PE 40:5;O3

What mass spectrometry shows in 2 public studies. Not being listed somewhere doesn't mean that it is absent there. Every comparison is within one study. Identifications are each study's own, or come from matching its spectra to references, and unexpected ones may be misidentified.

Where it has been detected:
- BT-549 cells (Homo sapiens) | 1 study
- ileum (Mus musculus) | 1 study

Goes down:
- human BT-549 breast cancer cells; eleostearic acid (25 µM, 8 h) vs vehicle, both with ACSL1 siRNA: 2x (n=3)